## Equus caballus Aminopeptidase like 1 (NPEPL1)

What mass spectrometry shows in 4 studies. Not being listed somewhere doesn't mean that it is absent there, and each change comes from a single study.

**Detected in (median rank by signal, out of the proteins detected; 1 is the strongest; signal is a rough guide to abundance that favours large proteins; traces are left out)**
• right ventricle | rank 1800 of 4600 (1 study)
• right atrium | rank 1800 of 3900 (2 studies, 1700 to 1800)
• left atrium | rank 1800 of 3800 (2 studies, 1700 to 1800)
• left ventricle | rank 1800 of 3600 (2 studies, 1700 to 2000)
• myofibroblasts | rank 1800 of 3200 (1 study)
• superficial digital flexor tendon | rank 2400 of 4600 (1 study)
• deep digital flexor tendon | rank 2400 of 3900 (1 study)
• common digital extensor tendon | rank 2400 of 3800 (1 study)